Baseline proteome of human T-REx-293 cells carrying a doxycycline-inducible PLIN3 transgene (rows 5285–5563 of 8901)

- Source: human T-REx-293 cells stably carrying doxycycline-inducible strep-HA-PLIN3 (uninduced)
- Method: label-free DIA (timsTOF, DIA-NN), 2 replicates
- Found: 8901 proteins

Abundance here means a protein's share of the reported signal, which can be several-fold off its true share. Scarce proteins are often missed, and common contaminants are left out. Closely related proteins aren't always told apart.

5285. UBAC1 [Q9BSL1]; 23 ppm
5286. RSRC1 [Q96IZ7]; 23 ppm
5287. PLEKHF2 [Q9H8W4]; 23 ppm
5288. KLHL42 [Q9P2K6]; 23 ppm
5289. YOD1 [Q5VVQ6]; 23 ppm
5290. GDE1 [Q9NZC3]; 23 ppm
5291. ETHE1 [O95571]; 23 ppm
5292. NME6 [O75414]; 23 ppm
5293. TAB2 [Q9NYJ8]; 23 ppm
5294. SIAE [Q9HAT2]; 23 ppm
5295. D2HGDH [Q8N465]; 23 ppm
5296. ZC3H8 [Q8N5P1]; 23 ppm
5297. ACADS [P16219]; 23 ppm
5298. SEC22A [Q96IW7]; 23 ppm
5299. OSBPL3 [Q9H4L5]; 23 ppm
5300. BPHL [Q86WA6]; 23 ppm
5301. DMXL2 [Q8TDJ6]; 23 ppm
5302. ARHGEF12 [Q9NZN5]; 23 ppm
5303. RESF1 [Q9HCM1]; 23 ppm
5304. SDCCAG8 [Q86SQ7]; 23 ppm
5305. CPNE2 [Q96FN4]; 23 ppm
5306. MYC [P01106]; 23 ppm
5307. RNF25 [Q96BH1]; 23 ppm
5308. NOS1AP [O75052]; 23 ppm
5309. RFX5 [P48382]; 23 ppm
5310. SMIM26 [A0A096LP01]; 23 ppm
5311. SUOX [P51687]; 23 ppm
5312. NCS1 [P62166]; 23 ppm
5313. RTN1 [Q16799]; 23 ppm
5314. RUFY2 [Q8WXA3]; 23 ppm
5315. TDRD7 [Q8NHU6]; 23 ppm
5316. PPP1R3D [O95685]; 23 ppm
5317. FLYWCH2 [Q96CP2]; 23 ppm
5318. LRCH1 [Q9Y2L9]; 23 ppm
5319. SMG6 [Q86US8]; 23 ppm
5320. RUSF1 [Q96GQ5]; 23 ppm
5321. SESN1 [Q9Y6P5]; 23 ppm
5322. CNPY4 [Q8N129]; 23 ppm
5323. DENND4A [Q7Z401]; 23 ppm
5324. TLK2 [Q86UE8]; 23 ppm
5325. TAPBP [O15533]; 23 ppm
5326. ZFAND6 [Q6FIF0]; 23 ppm
5327. DNAJB4 [Q9UDY4]; 23 ppm
5328. MYL6B [P14649]; 23 ppm
5329. PPP1R9A [Q9ULJ8]; 23 ppm
5330. PHF21A [Q96BD5]; 23 ppm
5331. IRF2BPL [Q9H1B7]; 23 ppm
5332. ALKBH6 [Q3KRA9]; 23 ppm
5333. INPP5A [Q14642]; 23 ppm
5334. POLR3G [O15318]; 23 ppm
5335. COMTD1 [Q86VU5]; 23 ppm
5336. GIT2 [Q14161]; 23 ppm
5337. CCDC93 [Q567U6]; 23 ppm
5338. SEZ6L2 [Q6UXD5]; 23 ppm
5339. HELB [Q8NG08]; 23 ppm
5340. TADA3 [O75528]; 23 ppm
5341. STARD9 [Q9P2P6]; 23 ppm
5342. RMND5A [Q9H871]; 23 ppm
5343. KIF21B/KIF21A [O75037]; 23 ppm
5344. PDZD11 [Q5EBL8]; 23 ppm
5345. PALD1 [Q9ULE6]; 23 ppm
5346. ATPAF2 [Q8N5M1]; 23 ppm
5347. PIK3R1 [P27986]; 23 ppm
5348. GNB1L [Q9BYB4]; 23 ppm
5349. B3GALNT2 [Q8NCR0]; 23 ppm
5350. PNMA2 [Q9UL42]; 23 ppm
5351. SLC35E1 [Q96K37]; 23 ppm
5352. ANO10 [Q9NW15]; 23 ppm
5353. PCGF6 [Q9BYE7]; 23 ppm
5354. HMGCL [P35914]; 23 ppm
5355. GRN [P28799]; 23 ppm
5356. SLC35A3 [Q9Y2D2]; 23 ppm
5357. RAD51AP1 [Q96B01]; 23 ppm
5358. GPBP1 [Q86WP2]; 23 ppm
5359. MGAT1 [P26572]; 23 ppm
5360. GALNS [P34059]; 22 ppm
5361. SRBD1 [Q8N5C6]; 22 ppm
5362. POLR2L [P62875]; 22 ppm
5363. INSR [P06213]; 22 ppm
5364. DSE [Q9UL01]; 22 ppm
5365. PMS2 [P54278]; 22 ppm
5366. COG8 [Q96MW5]; 22 ppm
5367. PHACTR4 [Q8IZ21]; 22 ppm
5368. CCDC91 [Q7Z6B0]; 22 ppm
5369. TRIM32 [Q13049]; 22 ppm
5370. SLC17A5 [Q9NRA2]; 22 ppm
5371. RMND5B/RMND5A [Q96G75]; 22 ppm
5372. PIAS2 [O75928]; 22 ppm
5373. DTNBP1 [Q96EV8]; 22 ppm
5374. FOXRED2 [Q8IWF2]; 22 ppm
5375. POLG2 [Q9UHN1]; 22 ppm
5376. KMT2D [O14686]; 22 ppm
5377. MYO5A [Q9Y4I1]; 22 ppm
5378. ATP11B [Q9Y2G3]; 22 ppm
5379. CADM4 [Q8NFZ8]; 22 ppm
5380. COG1 [Q8WTW3]; 22 ppm
5381. GALE [Q14376]; 22 ppm
5382. COG2 [Q14746]; 22 ppm
5383. BPGM [P07738]; 22 ppm
5384. ADCY3 [O60266]; 22 ppm
5385. PTDSS2 [Q9BVG9]; 22 ppm
5386. GALNT1 [Q10472]; 22 ppm
5387. ZNF148 [Q9UQR1]; 22 ppm
5388. APLP2 [Q06481]; 22 ppm
5389. SLC31A1 [O15431]; 22 ppm
5390. GULP1 [Q9UBP9]; 22 ppm
5391. C11orf54 [Q9H0W9]; 22 ppm
5392. UNC119 [Q13432]; 22 ppm
5393. ZNF740 [Q8NDX6]; 22 ppm
5394. MFSD1 [Q9H3U5]; 22 ppm
5395. CHPF [Q8IZ52]; 22 ppm
5396. TDG [Q13569]; 22 ppm
5397. LIN37 [Q96GY3]; 22 ppm
5398. MUL1 [Q969V5]; 22 ppm
5399. PRKRIP1 [Q9H875]; 22 ppm
5400. EXT2 [Q93063]; 22 ppm
5401. CCNL2 [Q96S94]; 22 ppm
5402. CCDC88A [Q3V6T2]; 22 ppm
5403. AVL9 [Q8NBF6]; 22 ppm
5404. RAD54L2 [Q9Y4B4]; 22 ppm
5405. NSL1 [Q96IY1]; 22 ppm
5406. TMEM126B [Q8IUX1]; 22 ppm
5407. PGM2L1 [Q6PCE3]; 22 ppm
5408. ERCC1 [P07992]; 22 ppm
5409. NEPRO [Q6NW34]; 22 ppm
5410. HOXA13 [P31271]; 22 ppm
5411. ZNF689 [Q96CS4]; 22 ppm
5412. GNAO1 [P09471]; 22 ppm
5413. TUBGCP6 [Q96RT7]; 22 ppm
5414. MYH11 [P35749]; 22 ppm
5415. PLEKHA1 [Q9HB21]; 22 ppm
5416. BORCS6 [Q96GS4]; 22 ppm
5417. BLTP3A [Q6BDS2]; 22 ppm
5418. KTI12 [Q96EK9]; 22 ppm
5419. STBD1 [O95210]; 22 ppm
5420. MAP2K6 [P52564]; 22 ppm
5421. CKS2 [P33552]; 22 ppm
5422. ATAT1 [Q5SQI0]; 22 ppm
5423. SECISBP2 [Q96T21]; 22 ppm
5424. KIFAP3 [Q92845]; 22 ppm
5425. MPV17 [P39210]; 22 ppm
5426. POLR2K [P53803]; 22 ppm
5427. NOCT [Q9UK39]; 22 ppm
5428. ACTR8 [Q9H981]; 22 ppm
5429. ARK2N [Q96B23]; 22 ppm
5430. AAK1 [Q2M2I8]; 22 ppm
5431. WIPF2 [Q8TF74]; 22 ppm
5432. ABHD6 [Q9BV23]; 22 ppm
5433. METTL17 [Q9H7H0]; 22 ppm
5434. NKAP [Q8N5F7]; 22 ppm
5435. NGRN [Q9NPE2]; 22 ppm
5436. ZNF512B [Q96KM6]; 22 ppm
5437. MAF1 [Q9H063]; 22 ppm
5438. RBM38 [Q9H0Z9]; 22 ppm
5439. CLCN7 [P51798]; 22 ppm
5440. COX20 [Q5RI15]; 22 ppm
5441. AGFG2 [O95081]; 22 ppm
5442. GTPBP6 [O43824]; 22 ppm
5443. TTC13 [Q8NBP0]; 22 ppm
5444. PEX6 [Q13608]; 22 ppm
5445. RAD51 [Q06609]; 22 ppm
5446. TANGO6 [Q9C0B7]; 22 ppm
5447. FAM3A [P98173]; 22 ppm
5448. TMEM222 [Q9H0R3]; 22 ppm
5449. C17orf75 [Q9HAS0]; 22 ppm
5450. INTS12 [Q96CB8]; 22 ppm
5451. KCTD3 [Q9Y597]; 22 ppm
5452. METTL14 [Q9HCE5]; 22 ppm
5453. ZNHIT6 [Q9NWK9]; 22 ppm
5454. RRAGC [Q9HB90]; 22 ppm
5455. DMAC2L [Q99766]; 22 ppm
5456. C15orf61 [A6NNL5]; 22 ppm
5457. BLOC1S6 [Q9UL45]; 22 ppm
5458. SEPTIN3 [Q9UH03]; 22 ppm
5459. SIK3 [Q9Y2K2]; 22 ppm
5460. NANP [Q8TBE9]; 22 ppm
5461. TMEM223 [A0PJW6]; 22 ppm
5462. RGPD5 [Q99666]; 22 ppm
5463. SPRTN [Q9H040]; 22 ppm
5464. HYCC1 [Q9BYI3]; 22 ppm
5465. GGT7 [Q9UJ14]; 22 ppm
5466. ENGASE [Q8NFI3]; 22 ppm
5467. CEP104 [O60308]; 22 ppm
5468. ZNF444 [Q8N0Y2]; 22 ppm
5469. HS1BP3 [Q53T59]; 22 ppm
5470. ATRAID [Q6UW56]; 22 ppm
5471. DSCAML1 [Q8TD84]; 22 ppm
5472. HACE1 [Q8IYU2]; 22 ppm
5473. GGA3 [Q9NZ52]; 22 ppm
5474. LMBRD2 [Q68DH5]; 21 ppm
5475. KLHL22 [Q53GT1]; 21 ppm
5476. SAMD1 [Q6SPF0]; 21 ppm
5477. VAV2 [P52735]; 21 ppm
5478. REEP6 [Q96HR9]; 21 ppm
5479. MTG1 [Q9BT17]; 21 ppm
5480. GATC [O43716]; 21 ppm
5481. WDR83 [Q9BRX9]; 21 ppm
5482. RAD54B [Q9Y620]; 21 ppm
5483. PUS7L [Q9H0K6]; 21 ppm
5484. BRAP [Q7Z569]; 21 ppm
5485. LYRM4 [Q9HD34]; 21 ppm
5486. SNAPC4 [Q5SXM2]; 21 ppm
5487. ITSN2 [Q9NZM3]; 21 ppm
5488. MIF4GD [A9UHW6]; 21 ppm
5489. NRGN [Q92686]; 21 ppm
5490. SPINT2 [O43291]; 21 ppm
5491. GGA2 [Q9UJY4]; 21 ppm
5492. SLC38A5 [Q8WUX1]; 21 ppm, found in 1 of 2
5493. PRPF39 [Q86UA1]; 21 ppm
5494. SLC41A3 [Q96GZ6]; 21 ppm
5495. MAPK8 [P45983]; 21 ppm
5496. UBE2J2 [Q8N2K1]; 21 ppm
5497. RLF [Q13129]; 21 ppm
5498. MIS18A [Q9NYP9]; 21 ppm
5499. FMNL2 [Q96PY5]; 21 ppm
5500. MSRB2 [Q9Y3D2]; 21 ppm
5501. DHRS11 [Q6UWP2]; 21 ppm
5502. CAMSAP2 [Q08AD1]; 21 ppm
5503. SEPHS2 [Q99611]; 21 ppm
5504. CHPT1 [Q8WUD6]; 21 ppm
5505. RB1CC1 [Q8TDY2]; 21 ppm
5506. RILPL1 [Q5EBL4]; 21 ppm
5507. RAB3B [P20337]; 21 ppm
5508. DNMT3A [Q9Y6K1]; 21 ppm
5509. PMF1 [Q6P1K2]; 21 ppm
5510. SAPCD2 [Q86UD0]; 21 ppm
5511. APPL2 [Q8NEU8]; 21 ppm
5512. CENPC [Q03188]; 21 ppm
5513. SYK [P43405]; 21 ppm
5514. ZNF134 [P52741]; 21 ppm
5515. SPIN2B [Q9BPZ2]; 21 ppm
5516. TMEM14C [Q9P0S9]; 21 ppm
5517. CLN5 [O75503]; 21 ppm
5518. FAM133B [Q5BKY9]; 21 ppm
5519. ARSA [P15289]; 21 ppm
5520. PEX16 [Q9Y5Y5]; 21 ppm
5521. PLSCR1 [O15162]; 21 ppm
5522. SIX1 [Q15475]; 21 ppm
5523. STX2 [P32856]; 21 ppm
5524. SORL1 [Q92673]; 21 ppm
5525. CAMKK1 [Q8N5S9]; 21 ppm
5526. CCM2 [Q9BSQ5]; 21 ppm
5527. DGUOK [Q16854]; 21 ppm
5528. ZCRB1 [Q8TBF4]; 21 ppm
5529. RAP1GAP [P47736]; 21 ppm
5530. E2F4 [Q16254]; 21 ppm
5531. SMDT1 [Q9H4I9]; 21 ppm
5532. ZBTB33 [Q86T24]; 21 ppm
5533. IFI30 [P13284]; 21 ppm
5534. TONSL [Q96HA7]; 21 ppm
5535. CD55 [P08174]; 21 ppm
5536. ATG5 [Q9H1Y0]; 21 ppm
5537. MED6 [O75586]; 21 ppm
5538. JMJD1C [Q15652]; 21 ppm
5539. BIN3 [Q9NQY0]; 21 ppm
5540. ZFP36L2 [P47974]; 21 ppm
5541. CPAP [Q9HC77]; 21 ppm
5542. KAT5 [Q92993]; 21 ppm
5543. UAP1L1 [Q3KQV9]; 21 ppm
5544. PIR [O00625]; 21 ppm
5545. CDK8 [P49336]; 21 ppm
5546. SRSF8 [Q9BRL6]; 21 ppm
5547. CARMIL1 [Q5VZK9]; 21 ppm
5548. EMB [Q6PCB8]; 21 ppm
5549. HRAS [P01112]; 21 ppm
5550. CBLB [Q13191]; 21 ppm
5551. FBXO3 [Q9UK99]; 21 ppm
5552. SMG5 [Q9UPR3]; 21 ppm
5553. KLHL25 [Q9H0H3]; 21 ppm
5554. MIER2 [Q8N344]; 21 ppm
5555. NFIC [P08651]; 21 ppm
5556. TCHH [Q07283]; 21 ppm
5557. GM2A [P17900]; 21 ppm
5558. GHDC [Q8N2G8]; 21 ppm
5559. WHR1 [P49842]; 21 ppm
5560. MSL1 [Q68DK7]; 21 ppm
5561. RFK [Q969G6]; 21 ppm
5562. COCH [O43405]; 21 ppm
5563. ATG2B [Q96BY7]; 21 ppm